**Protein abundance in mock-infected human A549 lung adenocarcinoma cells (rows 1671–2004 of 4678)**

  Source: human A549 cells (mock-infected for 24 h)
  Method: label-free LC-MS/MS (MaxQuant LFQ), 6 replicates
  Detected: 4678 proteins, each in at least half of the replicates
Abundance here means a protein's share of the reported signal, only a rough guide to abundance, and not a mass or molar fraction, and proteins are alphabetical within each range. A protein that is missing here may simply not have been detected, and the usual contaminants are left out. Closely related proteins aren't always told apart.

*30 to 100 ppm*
ATP-binding cassette sub-family C member 4 (ABCC4); Palmitoyl-protein thioesterase ABHD10, mitochondrial (ABHD10); Putative protein-lysine deacylase ABHD14B (ABHD14B); Costars family protein ABRACL (ABRACL); Short/branched chain specific acyl-CoA dehydrogenase, mitochondrial (ACADSB); Golgi resident protein GCP60 (ACBD3); Acyl-CoA-binding domain-containing protein 5 (ACBD5); Peroxisomal acyl-coenzyme A oxidase 1 (ACOX1); Adenosine deaminase (ADA); Alpha-adducin (ADD1); Adenosine kinase (ADK); Activity-dependent neuroprotector homeobox protein (ADNP); Acylglycerol kinase, mitochondrial (AGK); Ferroptosis suppressor protein 1 (AIFM2); A-kinase anchor protein 13 (AKAP13); RAC-beta serine/threonine-protein kinase (AKT2); Anaphase-promoting complex subunit 1 (ANAPC1); Anaphase-promoting complex subunit 7 (ANAPC7); AP-1 complex subunit beta-1 (AP1B1); AP-3 complex subunit mu-1 (AP3M1).
RNA helicase aquarius (AQR); ADP-ribosylation factor 4 (ARF4); ADP-ribosylation factor GTPase-activating protein 1 (ARFGAP1); Arfaptin-1 (ARFIP1); ADP-ribosylation factor-like protein 1 (ARL1); Actin-related protein 2/3 complex subunit 1A (ARPC1A); Activating signal cointegrator 1 complex subunit 3 (ASCC3); Atlastin-2 (ATL2); Sodium/potassium-transporting ATPase subunit beta-1 (ATP1B1); ATPase inhibitor, mitochondrial (ATP5IF1); V-type proton ATPase subunit E 1 (ATP6V1E1); Ataxin-10 (ATXN10); Lipid droplet-regulating VLDL assembly factor AUP1 (AUP1); Beta-2-microglobulin (B2M); Beta-1,4-galactosyltransferase 1 (B4GALT1); Beta-1,4-galactosyltransferase 4 (B4GALT4); Apoptosis regulator BAX (BAX); Bromodomain adjacent to zinc finger domain protein 1A (BAZ1A); Pre-mRNA-splicing factor SPF27 (BCAS2); 3'(2'),5'-bisphosphate nucleotidase 1 (BPNT1).
Uncharacterized protein C11orf98 (C11orf98); Macrophage-capping protein (CAPG); Calcium-regulated heat-stable protein 1 (CARHSP1); Histone-arginine methyltransferase CARM1 (CARM1); CD9 antigen (CD9); Parafibromin (CDC73); Cyclin-dependent kinase 11B (CDK11B); Calcium homeostasis endoplasmic reticulum protein (CHERP); Charged multivesicular body protein 3 (CHMP3); Charged multivesicular body protein 5 (CHMP5); Protein CIP2A (CIP2A); CDGSH iron-sulfur domain-containing protein 2 (CISD2); CLIP-associating protein 1 (CLASP1); CLIP-associating protein 2 (CLASP2); Protein CLEC16A (CLEC16A); Clathrin light chain B (CLTB); Calponin-2 (CNN2); COP9 signalosome complex subunit 8 (COPS8); Ubiquinone biosynthesis monooxygenase COQ6, mitochondrial (COQ6); Cytochrome c oxidase subunit 6A1, mitochondrial (COX6A1).
Carnitine O-acetyltransferase (CRAT); Crk-like protein (CRKL); Crooked neck-like protein 1 (CRNKL1); Tyrosine-protein kinase CSK (CSK); Cleavage stimulation factor subunit 1 (CSTF1); DAZ-associated protein 1 (DAZAP1); L-xylulose reductase (DCXR); Probable ATP-dependent RNA helicase DDX41 (DDX41); ATP-dependent RNA helicase DDX50 (DDX50); Death-inducer obliterator 1 (DIDO1); DnaJ homolog subfamily A member 3, mitochondrial (DNAJA3); Deoxynucleotidyltransferase terminal-interacting protein 2 (DNTTIP2); Dolichol-phosphate mannosyltransferase subunit 1 (DPM1); Dipeptidyl peptidase 9 (DPP9); Developmentally-regulated GTP-binding protein 2 (DRG2); Enoyl-CoA delta isomerase 2 (ECI2); Translation initiation factor eIF2B subunit beta (EIF2B2); Elongator complex protein 3 (ELP3); ER membrane protein complex subunit 2 (EMC2); Enolase-phosphatase E1 (ENOPH1).
ELKS/Rab6-interacting/CAST family member 1 (ERC1); DNA excision repair protein ERCC-6-like (ERCC6L); ESF1 homolog (ESF1); Exocyst complex component 7 (EXOC7); FAS-associated factor 2 (FAF2); Protein NOXP20 (FAM114A1); Protein FAM136A (FAM136A); Protein FAM98B (FAM98B); Fanconi anemia group I protein (FANCI); Ferrochelatase, mitochondrial (FECH); FH1/FH2 domain-containing protein 1 (FHOD1); FK506-binding protein 15 (FKBP15); Peptidyl-prolyl cis-trans isomerase FKBP2 (FKBP2); Lysosomal alpha-glucosidase (GAA); N-acetylgalactosaminyltransferase 7 (GALNT7); Glutamine amidotransferase-like class 1 domain-containing protein 3, mitochondrial (GATD3); Golgi-specific brefeldin A-resistance guanine nucleotide exchange factor 1 (GBF1); ATPase GET3 (GET3); Gamma-glutamylcyclotransferase (GGCT); GRB10-interacting GYF protein 2 (GIGYF2).
Glycine dehydrogenase (decarboxylating), mitochondrial (GLDC); Glutaredoxin-1 (GLRX); Glia maturation factor beta (GMFB); Guanine nucleotide-binding protein G(I)/G(S)/G(O) subunit gamma-12 (GNG12); Golgin subfamily A member 3 (GOLGA3); Golgi-associated PDZ and coiled-coil motif-containing protein (GOPC); Golgi reassembly-stacking protein 2 (GORASP2); Golgi SNAP receptor complex member 1 (GOSR1); Gephyrin (GPHN); G-patch domain and KOW motifs-containing protein (GPKOW); General transcription factor 3C polypeptide 5 (GTF3C5); Glycogenin-1 (GYG1); HBS1-like protein (HBS1L); Probable E3 ubiquitin-protein ligase HERC4 (HERC4); 3-hydroxyisobutyryl-CoA hydrolase, mitochondrial (HIBCH); Adenosine 5'-monophosphoramidase HINT2 (HINT2); Signal peptide peptidase (HM13); Porphobilinogen deaminase (HMBS); High mobility group protein HMG-I/HMG-Y (HMGA1); Hippocalcin-like protein 1 (HPCAL1/HPCA).
Heat shock 70 kDa protein 14 (HSPA14); U3 small nucleolar ribonucleoprotein protein IMP4 (IMP4); Inositol monophosphatase 1 (IMPA1); IST1 homolog (IST1); Integrin alpha-2 (ITGA2); Integrin alpha-6 (ITGA6); Integrin beta-5 (ITGB5); Inositol 1,4,5-trisphosphate-gated calcium channel ITPR3 (ITPR3); Bifunctional arginine demethylase and lysyl-hydroxylase JMJD6 (JMJD6); Uncharacterized protein KIAA1143 (KIAA1143); KIF-binding protein (KIFBP); Kinesin-like protein KIFC3 (KIFC3); Kinetochore-associated protein 1 (KNTC1); Importin subunit alpha-3 (KPNA4); KRR1 small subunit processome component homolog (KRR1); Laminin subunit gamma-1 (LAMC1); Lysosome-associated membrane glycoprotein 2 (LAMP2); Ribosomal biogenesis protein LAS1L (LAS1L); Leucyl-cystinyl aminopeptidase (LNPEP); Leucine-rich repeat flightless-interacting protein 2 (LRRFIP2).
Protein LSM12 (LSM12); U6 snRNA-associated Sm-like protein LSm8 (LSM8); Lanosterol synthase (LSS); Leucine zipper protein 1 (LUZP1); Dual specificity mitogen-activated protein kinase kinase 2 (MAP2K2); Dual specificity mitogen-activated protein kinase kinase 3 (MAP2K3); Mitogen-activated protein kinase kinase kinase kinase 4 (MAP4K4); Microtubule-associated protein RP/EB family member 2 (MAPRE2); Midasin (MDN1); RNA N(6)-adenosine-methyltransferase METTL16 (METTL16); MMS19 nucleotide excision repair protein homolog (MMS19); U3 small nucleolar ribonucleoprotein protein MPP10 (MPHOSPH10); Large ribosomal subunit protein uL1m (MRPL1); Large ribosomal subunit protein uL13m (MRPL13); Large ribosomal subunit protein uL14m (MRPL14); Large ribosomal subunit protein bL17m (MRPL17); Large ribosomal subunit protein bL19m (MRPL19); Large ribosomal subunit protein bL21m (MRPL21); Large ribosomal subunit protein uL24m (MRPL24); Large ribosomal subunit protein bL28m (MRPL28).
Large ribosomal subunit protein uL4m (MRPL4); Large ribosomal subunit protein mL44 (MRPL44); Large ribosomal subunit protein mL46 (MRPL46); Large ribosomal subunit protein uL29m (MRPL47); Small ribosomal subunit protein mS40 (MRPS18B); Small ribosomal subunit protein uS2m (MRPS2); Small ribosomal subunit protein mS25 (MRPS25); Large ribosomal subunit protein mL65 (MRPS30); Small ribosomal subunit protein mS34 (MRPS34); Small ribosomal subunit protein mS35 (MRPS35); Small ribosomal subunit protein uS9m (MRPS9); RNA-binding protein Musashi homolog 2 (MSI2); Metastasis-associated protein MTA1 (MTA1); 5-formyltetrahydrofolate cyclo-ligase (MTHFS); Metaxin-1 (MTX1); Unconventional myosin-VI (MYO6); NEDD8-activating enzyme E1 regulatory subunit (NAE1); N-acetyl-D-glucosamine kinase (NAGK); NADH dehydrogenase [ubiquinone] 1 alpha subcomplex subunit 2 (NDUFA2); Acyl carrier protein, mitochondrial (NDUFAB1).
NADH dehydrogenase [ubiquinone] 1 beta subcomplex subunit 3 (NDUFB3); NADH dehydrogenase [ubiquinone] iron-sulfur protein 4, mitochondrial (NDUFS4); NADH dehydrogenase [ubiquinone] iron-sulfur protein 7, mitochondrial (NDUFS7); NADH dehydrogenase [ubiquinone] flavoprotein 2, mitochondrial (NDUFV2); Serine/threonine-protein kinase Nek9 (NEK9); Neudesin (NENF); Nuclear factor NF-kappa-B p100 subunit (NFKB2); MKI67 FHA domain-interacting nucleolar phosphoprotein (NIFK); Notchless protein homolog 1 (NLE1); Nucleoside diphosphate kinase, mitochondrial (NME4); Nucleolar protein 10 (NOL10); Nucleolar protein 11 (NOL11); Nucleolar protein 14 (NOP14); Ribosome biogenesis protein NOP53 (NOP53); Nitric oxide synthase-interacting protein (NOSIP); Glucocorticoid receptor (NR3C1); 5'-nucleotidase domain-containing protein 1 (NT5DC1); Nucleobindin-2 (NUCB2); NudC domain-containing protein 1 (NUDCD1); Nucleoporin NUP35 (NUP35).
Nucleoporin p54 (NUP54); OCIA domain-containing protein 2 (OCIAD2); Prolyl 4-hydroxylase subunit alpha-1 (P4HA1); RNA polymerase II-associated factor 1 homolog (PAF1); Protein PALS2 (PALS2); Poly(A) polymerase alpha (PAPOLA); Bifunctional 3'-phosphoadenosine 5'-phosphosulfate synthase 1 (PAPSS1); Protein mono-ADP-ribosyltransferase PARP4 (PARP4); Alpha-parvin (PARVA); PRKC apoptosis WT1 regulator protein (PAWR); Protein PBDC1 (PBDC1); 2',5'-phosphodiesterase 12 (PDE12); PDZ and LIM domain protein 7 (PDLIM7); Astrocytic phosphoprotein PEA-15 (PEA15); Protein pelota homolog (PELO); Phosphopentomutase (PGM2); Glucose 1,6-bisphosphate synthase (PGM2L1); Phosphoacetylglucosamine mutase (PGM3); Membrane-associated progesterone receptor component 2 (PGRMC2); Peptidyl-prolyl cis-trans isomerase NIMA-interacting 1 (PIN1).
Peptidyl-prolyl cis-trans isomerase NIMA-interacting 4 (PIN4); Plakophilin-3 (PKP3); Multifunctional procollagen lysine hydroxylase and glycosyltransferase LH3 (PLOD3); Mitochondrial-processing peptidase subunit alpha (PMPCA); Mitochondrial-processing peptidase subunit beta (PMPCB); DNA polymerase alpha catalytic subunit (POLA1); DNA polymerase delta subunit 2 (POLD2); DNA-directed RNA polymerases I and III subunit RPAC1 (POLR1C); DNA-directed RNA polymerase II subunit RPB3 (POLR2C); DNA-directed RNA polymerases I, II, and III subunit RPABC3 (POLR2H); DNA-directed RNA polymerase, mitochondrial (POLRMT); Amidophosphoribosyltransferase (PPAT); Liprin-beta-1 (PPFIBP1); Peptidyl-prolyl cis-trans isomerase-like 1 (PPIL1); Protein phosphatase 1B (PPM1B); Protein phosphatase 1 regulatory subunit 7 (PPP1R7); Serine/threonine-protein phosphatase 2A 56 kDa regulatory subunit delta isoform (PPP2R5D); Serine/threonine-protein phosphatase 4 regulatory subunit 3A (PPP4R3A); cAMP-dependent protein kinase catalytic subunit beta (PRKACB); 5'-AMP-activated protein kinase subunit gamma-1 (PRKAG1).
Protein kinase C alpha type (PRKCA); Serine/threonine-protein kinase PRP4 homolog (PRP4K); Protein PRRC1 (PRRC1); Peptidyl-tRNA hydrolase 2, mitochondrial (PTRH2); Putative peptidyl-tRNA hydrolase PTRHD1 (PTRHD1); Poliovirus receptor (PVR); Periodic tryptophan protein 2 homolog (PWP2); KH domain-containing RNA-binding protein QKI (QKI); Rac GTPase-activating protein 1 (RACGAP1); Ras-related protein Ral-B (RALB); RNA-binding protein 10 (RBM10); Splicing factor 45 (RBM17); RNA-binding protein 27 (RBM27); Reticulocalbin-2 (RCN2); Retinol dehydrogenase 13 (RDH13); Replication factor C subunit 3 (RFC3); GTP-binding protein Rheb (RHEB); Chaperone Ric-8A (RIC8A); E3 ubiquitin-protein ligase BRE1B (RNF40); Rho-associated protein kinase 1 (ROCK1).
Replication protein A 32 kDa subunit (RPA2); Ribosome production factor 2 homolog (RPF2); Ribosomal protein uL3-like (RPL3L); Regulation of nuclear pre-mRNA domain-containing protein 1B (RPRD1B); Ras-related protein R-Ras (RRAS); Ras suppressor protein 1 (RSU1); Reticulon-4 (RTN4); Phosphatidylinositol-3-phosphatase SAC1 (SACM1L); Scaffold attachment factor B2 (SAFB2); Histone deacetylase complex subunit SAP18 (SAP18); Secretory carrier-associated membrane protein 3 (SCAMP3); Translocation protein SEC62 (SEC62); Septin-8 (SEPTIN8); Splicing factor 3B subunit 5 (SF3B5); Sideroflexin-3 (SFXN3); Small glutamine-rich tetratricopeptide repeat-containing protein alpha (SGTA); Adapter SH3BGRL (SH3BGRL); Endophilin-A2 (SH3GL1/SH3GL2); SH3 and PX domain-containing protein 2B (SH3PXD2B); Monocarboxylate transporter 1 (SLC16A1).
Mitochondrial glutamate carrier 1 (SLC25A22); Kanadaptin (SLC4A1AP); Mothers against decapentaplegic homolog 3 (SMAD3); SWI/SNF-related matrix-associated actin-dependent regulator of chromatin subfamily E member 1 (SMARCE1); SPATS2-like protein (SPATS2L); Signal peptidase complex subunit 3 (SPCS3); Helicase SRCAP (SRCAP); SRSF protein kinase 1 (SRPK1); Signal recognition particle receptor subunit alpha (SRPRA); Signal recognition particle receptor subunit beta (SRPRB); Serine/arginine repetitive matrix protein 1 (SRRM1); Serine/arginine-rich splicing factor 5 (SRSF5); Cohesin subunit SA-2 (STAG2); Stromal interaction molecule 1 (STIM1); Striatin (STRN); Dolichyl-diphosphooligosaccharide--protein glycosyltransferase subunit STT3A (STT3A); Dolichyl-diphosphooligosaccharide--protein glycosyltransferase subunit STT3B (STT3B); E3 ubiquitin-protein ligase CHIP (STUB1); Sulfotransferase 1A3 (SULT1A3/SULT1A4); Sulfotransferase 2B1 (SULT2B1).
Inactive C-alpha-formylglycine-generating enzyme 2 (SUMF2); Transforming acidic coiled-coil-containing protein 1 (TACC1); Tax1-binding protein 3 (TAX1BP3); Transducin beta-like protein 3 (TBL3); THUMP domain-containing protein 1 (THUMPD1); Mitochondrial import inner membrane translocase subunit Tim13 (TIMM13); Transmembrane 9 superfamily member 2 (TM9SF2); Tumor necrosis factor alpha-induced protein 2 (TNFAIP2); Mitochondrial import receptor subunit TOM6 homolog (TOMM6); Thioredoxin domain-containing protein 9 (TXNDC9); Thymidylate synthase (TYMS); Ubiquitin-associated protein 2 (UBAP2); Ubiquitin-conjugating enzyme E2 K (UBE2K); Ubiquitin domain-containing protein UBFD1 (UBFD1); Uridine-cytidine kinase 2 (UCK2); Ubiquitin-fold modifier-conjugating enzyme 1 (UFC1); Uracil-DNA glycosylase (UNG); Ubiquitin carboxyl-terminal hydrolase 8 (USP8); Serine/threonine-protein kinase VRK1 (VRK1); Vacuolar protein sorting-associated protein VTA1 homolog (VTA1).
WD repeat-containing protein 46 (WDR46); WD repeat-containing protein 5 (WDR5); Serine/threonine-protein kinase WNK1 (WNK1); Pre-mRNA-splicing factor SYF1 (XAB2); Xaa-Pro aminopeptidase 1 (XPNPEP1); Exportin-7 (XPO7); DNA repair protein XRCC1 (XRCC1); Tyrosine--tRNA ligase, mitochondrial (YARS2); YTH domain-containing family protein 2 (YTHDF2); Zinc finger CCCH domain-containing protein 4 (ZC3H4); DBIRD complex subunit ZNF326 (ZNF326); Zinc finger protein 512 (ZNF512); Zinc finger protein 638 (ZNF638); Centromere/kinetochore protein zw10 homolog (ZW10).